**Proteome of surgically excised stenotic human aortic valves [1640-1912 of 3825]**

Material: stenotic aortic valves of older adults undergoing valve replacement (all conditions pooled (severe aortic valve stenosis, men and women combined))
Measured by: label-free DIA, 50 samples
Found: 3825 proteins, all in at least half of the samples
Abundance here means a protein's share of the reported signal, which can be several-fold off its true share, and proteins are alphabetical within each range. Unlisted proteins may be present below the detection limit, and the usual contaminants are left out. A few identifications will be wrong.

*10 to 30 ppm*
ABCA6 (ATP-binding cassette sub-family A member 6); ABCE1 (ATP-binding cassette sub-family E member 1); ACAA1 (3-ketoacyl-CoA thiolase, peroxisomal); ACADS (Short-chain specific acyl-CoA dehydrogenase, mitochondrial); ACSL1 (Long-chain-fatty-acid--CoA ligase 1); ACTR10 (Actin-related protein 10); ACTR1B (Beta-centractin); ADAMTSL2 (ADAMTS-like protein 2); ADGRE5 (Adhesion G protein-coupled receptor E5); ADI1 (Acireductone dioxygenase); ADK (Adenosine kinase); ADSS2 (Adenylosuccinate synthetase isozyme 2); AHSA1 (Activator of 90 kDa heat shock protein ATPase homolog 1); AK4 (Adenylate kinase 4, mitochondrial); ALDH1A2 (Retinal dehydrogenase 2); ALDH1L2 (Mitochondrial 10-formyltetrahydrofolate dehydrogenase); ALDH3B1/ALDH3B2/ALDH3A1/… (Aldehyde dehydrogenase family 3 member B1); ANKFY1 (Rabankyrin-5); AP1S2 (AP-1 complex subunit sigma-2); AP3S1 (AP-3 complex subunit sigma-1); APOO (MICOS complex subunit MIC26); ARF5 (ADP-ribosylation factor 5); ARHGEF12 (Rho guanine nucleotide exchange factor 12); ARSA (Arylsulfatase A); ASL (Argininosuccinate lyase); ATP5MK (ATP synthase F(0) complex subunit k, mitochondrial); ATP6V0A1 (V-type proton ATPase 116 kDa subunit a 1).
BAG2 (BAG family molecular chaperone regulator 2); BCAT1 (Branched-chain-amino-acid aminotransferase, cytosolic); BROX (BRO1 domain-containing protein BROX); BUB3 (Mitotic checkpoint protein BUB3); CAB39 (Calcium-binding protein 39); CAB39L (Calcium-binding protein 39-like); CAD (Multifunctional protein CAD); CALHM5 (Calcium homeostasis modulator protein 5); CAPN5 (Calpain-5); CARHSP1 (Calcium-regulated heat-stable protein 1); CCDC124 (Coiled-coil domain-containing protein 124); CCN3 (CCN family member 3); CCS (Copper chaperone for superoxide dismutase); CDH5 (Cadherin-5); CISD2 (CDGSH iron-sulfur domain-containing protein 2); CLIC2 (Chloride intracellular channel protein 2); CNDP1 (Beta-Ala-His dipeptidase); CNPY3 (Protein canopy homolog 3); COL16A1 (Collagen alpha-1(XVI) chain); COL8A1 (Collagen alpha-1(VIII) chain); COPS3 (COP9 signalosome complex subunit 3); COPS4 (COP9 signalosome complex subunit 4); COX17 (Cytochrome c oxidase copper chaperone); CPA3 (Mast cell carboxypeptidase A); CRK (Adapter molecule crk); CSK (Tyrosine-protein kinase CSK); CTNND1 (Catenin delta-1).
CTSL (Procathepsin L); CTSS (Cathepsin S); CYC1 (Cytochrome c1, heme protein, mitochondrial); CYFIP1 (Cytoplasmic FMR1-interacting protein 1); CYP27A1 (Sterol 26-hydroxylase, mitochondrial); DAD1 (Dolichyl-diphosphooligosaccharide--protein glycosyltransferase subunit DAD1); DAG1 (Dystroglycan 1); DCTN4 (Dynactin subunit 4); DCXR (L-xylulose reductase); DDI2 (Protein DDI1 homolog 2); DDRGK1 (DDRGK domain-containing protein 1); DDX17 (Probable ATP-dependent RNA helicase DDX17); DERA (Deoxyribose-phosphate aldolase); DFFA (DNA fragmentation factor subunit alpha); DIABLO (Diablo IAP-binding mitochondrial protein); DKK2 (Dickkopf-related protein 2); DLG1 (Disks large homolog 1); DNASE2 (Deoxyribonuclease-2-alpha); DNPH1 (5-hydroxymethyl-dUMP N-hydrolase); DPM3 (Dolichol-phosphate mannosyltransferase subunit 3); DPY30 (Protein dpy-30 homolog); DPYD (Dihydropyrimidine dehydrogenase [NADP(+)]); DYNLT3 (Dynein light chain Tctex-type 3); EHD1 (EH domain-containing protein 1); EIF2S3B/EIF2S3 (Eukaryotic translation initiation factor 2 subunit 3B); EIF3K (Eukaryotic translation initiation factor 3 subunit K); ELOC (Elongin-C).
ENOPH1 (Enolase-phosphatase E1); ENSA (Alpha-endosulfine); ENY2 (Transcription and mRNA export factor ENY2); EPN1 (Epsin-1); EPRS1 (Bifunctional glutamate/proline--tRNA ligase); EPS15 (Epidermal growth factor receptor substrate 15); ERO1A (ERO1-like protein alpha); F11R (Junctional adhesion molecule A); FAS (Tumor necrosis factor receptor superfamily member 6); FBP1 (Fructose-1,6-bisphosphatase 1); FCGR1BP/FCGR1A (Putative high affinity immunoglobulin gamma Fc receptor IB); FKBP7 (Peptidyl-prolyl cis-trans isomerase FKBP7); FN3KRP (Ketosamine-3-kinase); FNDC1 (Fibronectin type III domain-containing protein 1); GABARAPL2/GABARAP/GABARAPL1 (Gamma-aminobutyric acid receptor-associated protein-like 2); GBA1 (Lysosomal acid glucosylceramidase); GBP2 (Guanylate-binding protein 2); GCDH (Glutaryl-CoA dehydrogenase, mitochondrial); GCLC (Glutamate--cysteine ligase catalytic subunit); GGCT (Gamma-glutamylcyclotransferase); GGT1/GGTLC2/GGTLC3/… (Glutathione hydrolase 1 proenzyme); GHITM (Growth hormone-inducible transmembrane protein); GMFB (Glia maturation factor beta); GMPR2 (GMP reductase 2); GNA13 (Guanine nucleotide-binding protein subunit alpha-13); GNS (N-acetylglucosamine-6-sulfatase); GPD1L (Glycerol-3-phosphate dehydrogenase 1-like protein).
GPX8 (Probable glutathione peroxidase 8); GSDMD (Gasdermin-D); GSPT2 (Eukaryotic peptide chain release factor GTP-binding subunit ERF3B); HINT1 (Adenosine 5'-monophosphoramidase HINT1); HLA-DPB1 (HLA class II histocompatibility antigen, DP beta 1 chain); HLA-DRB1 (HLA class II histocompatibility antigen, DRB1 beta chain); HMGCL (Hydroxymethylglutaryl-CoA lyase, mitochondrial); HSPA12A (Heat shock 70 kDa protein 12A); HSPH1 (Heat shock protein 105 kDa); IAH1 (Isoamyl acetate-hydrolyzing esterase 1 homolog); IARS2 (Isoleucine--tRNA ligase, mitochondrial); IFI16 (Gamma-interferon-inducible protein 16); IGF2R (Cation-independent mannose-6-phosphate receptor); IGFBP6 (Insulin-like growth factor-binding protein 6); IGHV1-3 (Immunoglobulin heavy variable 1-3); IGHV3-64 (Immunoglobulin heavy variable 3-64); IGKV6D-21/IGKV6D-41 (Immunoglobulin kappa variable 6D-21); IGLV3-1 (Immunoglobulin lambda variable 3-1); IKBIP (Inhibitor of nuclear factor kappa-B kinase-interacting protein); INHBA (Inhibin beta A chain); ISOC1 (Isochorismatase domain-containing protein 1); ISYNA1 (Inositol-3-phosphate synthase 1); ITM2B (Integral membrane protein 2B); ITPA (Inosine triphosphate pyrophosphatase); KARS1 (Lysine--tRNA ligase); KGD4 (Alpha-ketoglutarate dehydrogenase component 4); KYAT3 (Kynurenine--oxoglutarate transaminase 3).
LAMA2 (Laminin subunit alpha-2); LIMCH1 (LIM and calponin homology domains-containing protein 1); LMF2 (Lipase maturation factor 2); LNPEP (Leucyl-cystinyl aminopeptidase); LRRC57 (Leucine-rich repeat-containing protein 57); LSM4 (U6 snRNA-associated Sm-like protein LSm4); LSM8 (U6 snRNA-associated Sm-like protein LSm8); LSS (Lanosterol synthase); MAN1A1 (Mannosyl-oligosaccharide 1,2-alpha-mannosidase IA); MAP1A (Microtubule-associated protein 1A); MCFD2 (Multiple coagulation factor deficiency protein 2); MDP1 (Magnesium-dependent phosphatase 1); ME2 (NAD-dependent malic enzyme, mitochondrial); MFSD10 (Major facilitator superfamily domain-containing protein 10); MMP14 (Matrix metalloproteinase-14); MMRN2 (Multimerin-2); MPI (Mannose-6-phosphate isomerase); MPP1 (55 kDa erythrocyte membrane protein); MTCH1 (Mitochondrial carrier homolog 1); MYG1 (MYG1 exonuclease); NAP1L1 (Nucleosome assembly protein 1-like 1); NAPG (Gamma-soluble NSF attachment protein); NCSTN (Nicastrin); NDRG3 (Protein NDRG3); NDUFA10 (NADH dehydrogenase [ubiquinone] 1 alpha subcomplex subunit 10, mitochondrial); NDUFA2 (NADH dehydrogenase [ubiquinone] 1 alpha subcomplex subunit 2); NDUFA8 (NADH dehydrogenase [ubiquinone] 1 alpha subcomplex subunit 8).
NDUFB3 (NADH dehydrogenase [ubiquinone] 1 beta subcomplex subunit 3); NDUFS1 (NADH-ubiquinone oxidoreductase 75 kDa subunit, mitochondrial); NEK9 (Serine/threonine-protein kinase Nek9); NHERF1 (Na(+)/H(+) exchange regulatory cofactor NHE-RF1); NIF3L1 (NIF3-like protein 1); NME3 (Nucleoside diphosphate kinase 3); NOL3 (Nucleolar protein 3); NPM1 (Nucleophosmin); NUCB2 (Nucleobindin-2); NUDCD2 (NudC domain-containing protein 2); OXSR1 (Serine/threonine-protein kinase OSR1); P3H1 (Prolyl 3-hydroxylase 1); P4HA2 (Prolyl 4-hydroxylase subunit alpha-2); PACSIN2 (Protein kinase C and casein kinase substrate in neurons protein 2); PALM (Paralemmin-1); PALM2AKAP2 (PALM2-AKAP2 fusion protein); PBDC1 (Protein PBDC1); PC (Pyruvate carboxylase, mitochondrial); PCYT2 (Ethanolamine-phosphate cytidylyltransferase); PDLIM2 (PDZ and LIM domain protein 2); PFDN1 (Prefoldin subunit 1); PGAM2 (Phosphoglycerate mutase 2); PMVK (Phosphomevalonate kinase); PNPO (Pyridoxine-5'-phosphate oxidase); POFUT1 (GDP-fucose protein O-fucosyltransferase 1); PPP2R2A (Serine/threonine-protein phosphatase 2A 55 kDa regulatory subunit B alpha isoform); PRCP (Lysosomal Pro-X carboxypeptidase).
PRPF19 (Pre-mRNA-processing factor 19); PSMB5 (Proteasome subunit beta type-5); PSMC1 (26S proteasome regulatory subunit 4); PSMD2 (26S proteasome non-ATPase regulatory subunit 2); PSMD8 (26S proteasome non-ATPase regulatory subunit 8); PTGES3 (Prostaglandin E synthase 3); PTK7 (Inactive tyrosine-protein kinase 7); PTRHD1 (Putative peptidyl-tRNA hydrolase PTRHD1); QARS1 (Glutamine--tRNA ligase); RAB10 (Ras-related protein Rab-10); RAB13 (Ras-related protein Rab-13); RAB32 (Ras-related protein Rab-32); RAD23A (UV excision repair protein RAD23 homolog A); RCN2 (Reticulocalbin-2); RDH11 (Retinol dehydrogenase 11); RELA (Transcription factor p65); RENBP (N-acylglucosamine 2-epimerase); RGN (Regucalcin); RHOB (Rho-related GTP-binding protein RhoB); RO60 (RNA-binding protein RO60); RPA1 (Replication protein A 70 kDa DNA-binding subunit); RPL23 (Large ribosomal subunit protein uL14); RPL3/RPL3L (Large ribosomal subunit protein uL3); RPL36AL/RPL36A (Ribosomal protein eL42-like); RPS4Y2/RPS4Y1/RPS4X (Small ribosomal subunit protein eS4, Y isoform 2); RRAGB/RRAGA (Ras-related GTP-binding protein B); RRM2B (Ribonucleoside-diphosphate reductase subunit M2 B).
S100A8 (Protein S100-A8); SCAMP2 (Secretory carrier-associated membrane protein 2); SCCPDH (Saccharopine dehydrogenase-like oxidoreductase); SCP2 (Sterol carrier protein 2); SCPEP1 (Retinoid-inducible serine carboxypeptidase); SDC2 (Syndecan-2); SEC13 (Protein SEC13 homolog); SEC24C (Protein transport protein Sec24C); SEC61A1 (Protein transport protein Sec61 subunit alpha isoform 1); SELENOM (Selenoprotein M); SEPTIN10 (Septin-10); SETD7 (Histone-lysine N-methyltransferase SETD7); SF3B2 (Splicing factor 3B subunit 2); SH3GLB2 (Endophilin-B2); SNAP23 (Synaptosomal-associated protein 23); SNX12 (Sorting nexin-12); SNX9 (Sorting nexin-9); SPAG9 (C-Jun-amino-terminal kinase-interacting protein 4); SQSTM1 (Sequestosome-1); SRPRB (Signal recognition particle receptor subunit beta); SRSF7 (Serine/arginine-rich splicing factor 7); STING1 (Stimulator of interferon genes protein); SUB1 (Activated RNA polymerase II transcriptional coactivator p15); SUGT1 (Protein SGT1 homolog); SUN2 (SUN domain-containing protein 2); SYNM (Synemin); SYNPO2 (Synaptopodin-2).
TBXAS1 (Thromboxane-A synthase); TIMM13 (Mitochondrial import inner membrane translocase subunit Tim13); TLN2 (Talin-2); TMED5 (Transmembrane emp24 domain-containing protein 5); TMED7 (Transmembrane emp24 domain-containing protein 7); TMEM245 (Transmembrane protein 245); TMX4 (Thioredoxin-related transmembrane protein 4); TNFAIP2 (Tumor necrosis factor alpha-induced protein 2); TNPO1 (Transportin-1); TPBG (Trophoblast glycoprotein); TRIM25 (E3 ubiquitin/ISG15 ligase TRIM25); TRMT112 (Multifunctional methyltransferase subunit TRM112-like protein); TSKU (Tsukushi); UBA2 (SUMO-activating enzyme subunit 2); UBA3 (NEDD8-activating enzyme E1 catalytic subunit); UBE2K (Ubiquitin-conjugating enzyme E2 K); UBXN1 (UBX domain-containing protein 1); UBXN6 (UBX domain-containing protein 6); VAMP3 (Vesicle-associated membrane protein 3); VAMP8 (Vesicle-associated membrane protein 8); VARS1 (Valine--tRNA ligase); VSIG4 (V-set and immunoglobulin domain-containing protein 4); VWF (von Willebrand factor); WASF2 (Actin-binding protein WASF2); WDR77 (Methylosome protein WDR77); WIPF1 (WAS/WASL-interacting protein family member 1); XPNPEP1 (Xaa-Pro aminopeptidase 1).
YARS1 (Tyrosine--tRNA ligase, cytoplasmic); ZC3HAV1 (Zinc finger CCCH-type antiviral protein 1); ZMPSTE24 (CAAX prenyl protease 1 homolog).